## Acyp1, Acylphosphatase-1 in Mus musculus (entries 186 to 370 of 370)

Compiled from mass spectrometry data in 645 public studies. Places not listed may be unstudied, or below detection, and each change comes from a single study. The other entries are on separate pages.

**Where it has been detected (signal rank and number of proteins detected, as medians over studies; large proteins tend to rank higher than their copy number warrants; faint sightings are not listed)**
  alveolar type 2 cells [#1900 of 3700 (1 study)]
  lung tumor [#2200 of 5000 (2 studies, 1900 to 2400)]
  pancreatic cancer cells [#2600 of 7100 (1 study)]
  back skin [#1900 of 3600 (1 study)]
  immortalized macrophages [#2200 of 4900 (1 study)]
  small cell lung cancer cells [#2400 of 5700 (1 study)]
  mixed forebrain culture [#1800 of 3300 (1 study)]
  kidney tubules [#2500 of 6100 (2 studies, 2100 to 2800)]
  GT1-7 cells [#1900 of 3700 (1 study)]
  cardiac outflow tract [#2500 of 6200 (1 study)]
  MIN6 cells [#2400 of 5600 (2 studies, 1400 to 3400)]
  cortical GFP-negative cells [#2000 of 3900 (2 studies, 1900 to 2100)]
  embryo [#2400 of 5400 (2 studies, 1300 to 3500)]
  embryonic fibroblasts [#2600 of 6400 (19 studies, middle half 2300 to 3300)]
  anterior presomitic mesoderm [#2800 of 7500 (1 study)]
  induced regulatory T cells [#2000 of 3800 (1 study)]
  gonadal white adipocytes [#2900 of 7600 (1 study)]
  Ba/F3 cells [#2400 of 5300 (2 studies, 1400 to 3400)]
  inhibitory forebrain neurons [#2000 of 3800 (1 study)]
  bone marrow-derived macrophages [#2600 of 6200 (7 studies, 1400 to 4400)]
  colon [#2100 of 3900 (7 studies, 1200 to 3500)]
  IMG microglial cells [#2900 of 7700 (2 studies, 2500 to 3400)]
  NSC-34 cells [#2700 of 6300 (1 study)]
  neural stem cells [#2700 of 6500 (2 studies, 2600 to 2800)]
  cecum [#2200 of 4200 (1 study)]
  cortico-hippocampal neurons [#2100 of 3800 (1 study)]
  blastocyst [#2200 of 4400 (3 studies, 1500 to 3300)]
  posterior presomitic mesoderm [#2900 of 7400 (1 study)]
  Pfa1 cells [#2200 of 4100 (1 study)]
  head [#2600 of 5800 (1 study)]
  saliva [#1800 of 2700 (1 study)]
  bone marrow inflammatory monocytes [#2900 of 6700 (1 study)]
  bone marrow monocytes [#2200 of 4100 (1 study)]
  muscle stem cells [#2700 of 5900 (2 studies, 1500 to 4000)]
  cortical astrocytes [#2900 of 6500 (1 study)]
  blood myeloid cells [#2800 of 6000 (1 study)]
  lymph node T cells [#3000 of 7000 (1 study)]
  primary hepatocytes [#2500 of 4900 (2 studies, 2500 to 2600)]
  RAW264.7 cells [#2600 of 5100 (4 studies, 1200 to 3700)]
  podocytes [#2200 of 3500 (1 study)]
  hepatoma cells [#3400 of 8600 (1 study)]
  embryonic stem cells [#2600 of 5200 (19 studies, middle half 1900 to 3200)]
  cultured hippocampal neurons [#2400 of 4400 (1 study)]
  thoracic aorta [#3300 of 7900 (1 study)]
  preosteoclasts [#2800 of 5600 (1 study)]
  RAW264.7 cells (Mus musculus with Streptococcus suis) [#2000 of 2800 (1 study)]
  spermatogonia [#2900 of 5900 (2 studies)]
  AML12 cells [#2400 of 4100 (3 studies, 2100 to 2400)]
  LM3 cells [#2900 of 5800 (1 study)]
  lung adenocarcinoma cells [#2800 of 5500 (1 study)]
  forepaw [#2300 of 3500 (1 study)]
  retinal progenitor cells [#2700 of 4700 (1 study)]
  intestinal organoids [#2900 of 5300 (2 studies, 2600 to 3100)]
  intestinal crypts [#2500 of 4100 (1 study)]
  C2C12 cells [#3100 of 6100 (2 studies, 1700 to 4500)]
  alveolar macrophages [#2600 of 4000 (1 study)]
  cytotoxic T cells [#3300 of 6700 (4 studies, 3100 to 4500)]
  colon epithelial cells [#3100 of 5800 (2 studies, 2500 to 3700)]
  embryo head [#3600 of 7400 (1 study)]
  Th17 cells [#3300 of 6000 (1 study)]
  natural killer cells [#3000 of 4600 (1 study)]
  Th2 cells [#3700 of 7200 (2 studies, 3200 to 4200)]
  BMA3.1A7 cells [#3300 of 5500 (1 study)]
  lineage-negative bone marrow cells [#2800 of 4000 (1 study)]
  gastruloids [#3200 of 5000 (1 study)]
  hippocampal graft (Homo sapiens with Mus musculus) [#3900 of 7600 (1 study)]
  activated CD4+ T cells [#3100 of 4800 (1 study)]
  primary neurons [#4400 of 9200 (1 study)]
  γδT17 cells [#3600 of 6100 (1 study)]
  MEF cells [#3300 of 5100 (1 study)]
  colon (Mus musculus with Citrobacter rodentium) [#3300 of 4700 (1 study)]
  fibroblasts [#4300 of 7900 (1 study)]
  cortical neurons (Mus musculus with West Nile virus) [#3300 of 4800 (1 study)]
  N9 microglia [#3900 of 6300 (1 study)]
  distal colon [#3800 of 6000 (1 study)]
  intestinal epithelial cells [#4200 of 7300 (1 study)]
  spinal cord macrophages [#4600 of 8400 (1 study)]
  mammary xenograft tumor (Homo sapiens with Mus musculus) [#4500 of 8100 (1 study)]
  kidney glomerulus [#4800 of 8800 (1 study)]
  hepatocytes [#4600 of 7600 (3 studies, 2000 to 5100)]
  B16-F10 cells [#4500 of 7400 (1 study)]
  proximal colon [#4100 of 5900 (1 study)]
  CGR8 cells [#4100 of 6000 (1 study)]
  ML-1 cells [#4600 of 7000 (1 study)]

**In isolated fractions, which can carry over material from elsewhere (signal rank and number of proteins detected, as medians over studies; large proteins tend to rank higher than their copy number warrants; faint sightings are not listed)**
  MIN6 cells, culture medium [#240 of 1100 (1 study)]
  bone marrow neutrophils, neutrophil extracellular traps [#540 of 4600 (1 study)]
  cortical neuron neurites, neurites [#590 of 4500 (1 study)]
  pachytene/diplotene/diakinesis spermatocytes, chromatin [#400 of 2000 (1 study)]
  bone marrow, cytoplasm [#780 of 7300 (1 study)]
  bone marrow neutrophils, neutrophil extracellular traps (Mus musculus with SFTS virus) [#680 of 4200 (1 study)]
  hippocampus, soluble fraction [#400 of 1500 (1 study)]
  brain and spinal cord, myelin [#720 of 4400 (1 study)]
  cortical neuron soma, soma [#940 of 5800 (1 study)]
  brain endothelial cells, extracellular vesicles [#890 of 4900 (1 study)]
  gastrocnemius muscle, soluble fraction [#870 of 4300 (1 study)]
  gonadal white adipocytes, culture medium [#1100 of 6900 (1 study)]
  hippocampus, cytosol [#1200 of 7800 (1 study)]
  cortical cultures, culture medium (Mus musculus with Human alphaherpesvirus 1) [#770 of 2600 (1 study)]
  cerebral cortex, cytosol [#1400 of 8200 (1 study)]
  heart, mitochondria [#900 of 3000 (1 study)]
  hippocampus, synaptosomes [#1700 of 6600 (2 studies, 970 to 2300)]
  liver, cytoplasm [#1900 of 6600 (1 study)]
  cerebral cortex, synaptosomes [#2200 of 8100 (1 study)]
  bone marrow, membranes [#2400 of 8500 (1 study)]

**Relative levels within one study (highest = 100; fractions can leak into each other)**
  heart 100, cerebellum 92, telencephalon 72, liver 65, down to skeletal muscle 33
  thymus 100, spleen 82, lung 14, kidney 9
  microglia 100, BV-2 cells 65, cultured microglia 30
  brain 100, kidney 51, liver 35
  skeletal muscle 100, heart 98, brain 89, kidney 43, down to small intestine 14
  dorsal spinal cord 100, sciatic nerve 80, dorsal root ganglion 28, paw skin 26

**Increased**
  trametinib plus nintedanib (3 days) vs untreated [secreted proteins in concentrated culture supernatant of mouse 9091 pancreatic cancer cells]: 2.4-fold (n=3)
  trametinib plus nintedanib (7 days) vs untreated [secreted proteins in concentrated culture supernatant of mouse 9091 pancreatic cancer cells]: 3-fold (n=3)
  FOXO inhibitor vs none, both under mTOR inhibitor for 5 days [single pre-implantation mouse embryos]: 1.8-fold (n=4)
  CPT1 inhibitor vs none, both under mTOR inhibitor for 5 days [single pre-implantation mouse embryos]: 1.9-fold (n=4)
  4 weeks vs 1 week of age [brain of C57BL/6J mice]: 2.9-fold (n=9)
  Tmed10 knockout vs non-targeting control sgRNA [anti-CD3-activated CD8 T cells from spleens of OT-I/Cas9 mice, expanded in culture]: 1.9-fold (n=6)
  Dot1l knockout vs wild type [mouse CD8 T cells activated and expanded in culture for 8 days]: 1.5-fold (n=4)
  Clpp knockout plus Lonp1 knockdown vs control [immortalized mouse embryonic fibroblasts]: 1.8-fold (n=3)
  XO vs XX wild type [female 1.8 XX mouse embryonic stem cells]: 1.5-fold (n=6)
  2i + LIF medium vs serum + LIF medium [chromatin purified by SPACE from 46C mouse embryonic stem cells]: 2.7-fold (n=2)
  96 h vs 0 h [mouse embryonic stem cell-derived gastruloids]: 1.5-fold (n=3)
  120 h vs 0 h [mouse embryonic stem cell-derived gastruloids]: 2-fold (n=3)
  72 h vs 0 h [mouse embryonic stem cell-derived gastruloids]: 1.8-fold (n=3)
  Ssbp1 knockout vs control [ultrapure mitochondria isolated from hearts of 17-week-old mice]: 2.8-fold (n=5)
  Pam3CSK4 priming then transfected lipid IVa vs untreated [immortalized bone-marrow-derived macrophages from mice]: 2.5-fold (n=3)
  LPS plus insulin vs saline control [lung of adult male C57BL/6 mice]: quantified only in LPS + insulin (n=3)
  valinomycin vs vehicle [mouse NIH-3T3 fibroblasts]: quantified only in Valinomycin (n=3)
  early pachytene vs zygotene spermatocytes [sorted male germ cells from mouse testis]: 1.6-fold (n=3)
  early diplotene vs late pachytene spermatocytes [sorted male germ cells from mouse testis]: 2.2-fold (n=3)
  proximal tubule megalin deletion vs Cre-negative control, before cardiac arrest and CPR [24 h urine collections from adult LRP2(fl/fl);apoE-Cre mice]: 5-fold (n=2)

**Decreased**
  high-fat diet vs regular chow diet, 6 months [aorta of Ldlr-deficient mice]: 3.6-fold (n=4)
  LPS + IL-4 stimulation vs naive [primary B cells from mouse lymph nodes, activated in culture]: 3.9-fold (n=3)
  activated vs naive [primary B cells from mouse lymph nodes]: 2.1-fold (n=3)
  LPS and IL-4 (24 h) vs naive [CD19+ B cells sorted from lymph nodes of adult C57BL/6 mice]: 2.5-fold (n=3)
  anti-CD40 (40 h) vs naive [B cells purified from lymph nodes of adult C57BL/6 mice]: 1.8-fold (n=3)
  anti-CD40 + IL-4 (40 h) vs naive [B cells purified from lymph nodes of adult C57BL/6 mice]: 6.2-fold (n=3)
  anti-IgM (40 h) vs naive [B cells purified from lymph nodes of adult C57BL/6 mice]: 3.2-fold (n=3)
  anti-IgM + anti-CD40 (40 h) vs naive [B cells purified from lymph nodes of adult C57BL/6 mice]: 4.1-fold (n=3); this study has 2 more such comparisons
  Compound 27 Elovl1 inhibitor (5 days) vs vehicle [cytoplasmic fraction of bone marrow cells from INR leukemic mice co-cultured with bone marrow endothelial cells]: 1.6-fold (n=3)
  Compound 27 Elovl1 inhibitor (7 days) vs vehicle [membrane fraction of bone marrow cells from INR leukemic mice co-cultured with bone marrow endothelial cells]: 1.6-fold (n=3)
  CD3/CD28 activation for 24 h vs non-stimulated, empty vector [primary CD4+ T cells from mice transduced with an empty vector]: 2.1-fold (n=4)
  CD3/CD28 activation for 48 h vs non-stimulated, empty vector [primary CD4+ T cells from mice transduced with an empty vector]: 3.2-fold (n=4)
  CD3/CD28 stimulation for 48 h vs not stimulated, Foxk1 knockout [CD8+ T cells from wild-type mice]: 6.5-fold (n=4)
  wild-type C. rodentium-attached cells (6 dpi) vs uninfected [EpCAM+ colonic epithelial cells sorted from distal colon of C57BL/6 mice]: 3.5-fold (n=3)
  CRM12 C. rodentium-attached cells (6 dpi) vs uninfected [EpCAM+ colonic epithelial cells sorted from distal colon of C57BL/6 mice]: 3.1-fold (n=3)
  CYLD-deficient vs wild-type, day 3 of reprogramming [mouse embryonic fibroblasts and early iPSC colonies during reprogramming with Yamanaka factors]: 2.2-fold (n=3)
  CYLD-deficient vs wild-type, day 4 of reprogramming [mouse embryonic fibroblasts and early iPSC colonies during reprogramming with Yamanaka factors]: 3.3-fold (n=3)
  24 h of epiblast-like cell induction vs untreated [mouse embryonic stem cells (E14TG2a) differentiated towards epiblast-like cells]: 1.5-fold (n=4)
  48 h of epiblast-like cell induction vs untreated [mouse embryonic stem cells (E14TG2a) differentiated towards epiblast-like cells]: 1.7-fold (n=4)
  serum/LIF steady state vs 2iL ground state [mouse E14Tg2a embryonic stem cells]: 2.8-fold (n=3)
  epiblast-like stem cells (72 h) vs 2iL ground state [mouse E14Tg2a embryonic stem cells]: 2.3-fold (n=3)
  2iL to serum/LIF for 1 day vs 2iL [mouse E14Tg2a embryonic stem cells]: 2.1-fold (n=3)
  2iL to serum/LIF for 7 days vs 2iL [mouse E14Tg2a embryonic stem cells]: 3.6-fold (n=3)
  epiblast-like cells (48 h differentiation) vs naive embryonic stem cells, both wild type [epiblast-like cells differentiated for 48 h from mouse J1 embryonic stem cells vs naive mouse J1 embryonic stem cells cultured in 2i/LIF]: 1.6-fold (n=3)
  8 weeks high-fat diet vs 8 weeks regular chow [epididymal visceral white adipose tissue of mice]: 1.9-fold (n=5)
  4 weeks high-fat diet then 4 weeks chow vs 8 weeks regular chow [epididymal visceral white adipose tissue of mice]: 2-fold (n=5)
  microgravity vs artificial 1 g, both during spaceflight [femoral diaphysis of C57BL/6J mice flown on the International Space Station]: 2.2-fold (n=5)
  LPS (24 h) vs untreated [immortalized mouse macrophages (wild type)]: 1.5-fold (n=3)
  LPS (24 h) vs untreated, in MARCKS knockout cells [immortalized mouse macrophages with CRISPR MARCKS knockout]: 1.9-fold (n=3)
  wild-type Citrobacter rodentium infection vs uninfected [intestinal epithelial cells isolated from the colon of mice]: 2-fold (n=2)
  low arginine vs normal arginine medium, both with DMSO [mouse MBEC4 brain microvascular endothelial cells]: 1.6-fold (n=3)
  osmotic stress (sucrose 450 mosm/L, 24 h) vs control medium, both Bpgm knockdown [mouse embryonic fibroblast (MEF) cells]: 1.9-fold (n=5)
  24 h activation with anti-CD3/CD28 vs resting, young mice [naive CD4+ T cells purified from spleens of mice]: 2.1-fold (n=3)
  Erk1 R84S vs wild-type Erk1, day 3 [NIH3T3 mouse fibroblast stable clones expressing human Erk1]: 1.5-fold (n=3)
  postnatal day 5 vs day 2 [oocytes isolated from mouse ovaries]: 1.9-fold (n=6)
  Ube2h conditional knockout (Vav1-Cre) vs wild type [sorted blood reticulocytes of mice]: 1.3-fold (n=3)
  AdipoR1 knockout vs wild type [neural retina of mice]: 1.6-fold (n=6)
  activated (CD11a-positive) vs control (CD11a-negative) CD4+ T cells, in wild-type mice [flow-sorted splenic CD4+ T cells from Plasmodium chabaudi-infected mice at day 6 of infection]: 4.1-fold (n=3)
  activated (CD11a-positive) vs control (CD11a-negative) CD4+ T cells, in P2rx7 knockout mice [flow-sorted splenic CD4+ T cells from Plasmodium chabaudi-infected mice at day 6 of infection]: 5.2-fold (n=3)
  human aromatase overexpression (AROM+) vs wild type [testis of 11-month-old male mice]: 1.9-fold (n=3)
  Mov10l1 conditional knockout vs littermate control [testes of adult mice]: 1.7-fold (n=5)
  NHWD870 (4 mg/kg, 3 weeks) vs untreated [testis of six-week-old male C57 mice]: 1.7-fold (n=3)

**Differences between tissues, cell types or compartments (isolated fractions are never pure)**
  isolated brain endothelial cells vs full brain tissue [Mus musculus]: 1.7-fold lower (n=4)
  GFP-positive interneurons vs GFP-negative cells, both sham [Mus musculus]: 1.6-fold lower (n=6)
  dorsal spinal cord vs dorsal root ganglia [Mus musculus]: 3.6-fold higher (n=6)
  heart vs skeletal muscle [Mus musculus]: 2.5-fold higher (n=4)
  kidney vs brain [Mus musculus]: 2-fold lower (n=2)
  kidney vs liver, ZT4 [Mus musculus nuclear extract]: 3.8-fold higher (n=3)
  kidney vs liver, ZT7 [Mus musculus nuclear extract]: 3-fold higher (n=3)
  Lgr5-high cells vs Lgr5-low cells [Mus musculus]: 1.7-fold higher (n=12)
  liver vs kidney [Mus musculus]: 1.7-fold higher (n=4)
  liver vs brain [Mus musculus]: 2.9-fold lower (n=2)
  lung vs liver, ZT7 [Mus musculus nuclear extract]: 3-fold higher (n=3)
  pDC vs cDC2 [Mus musculus]: 4.9-fold higher (n=4)
  podocytes vs endothelial cells [Mus musculus]: 2.1-fold higher (n=5)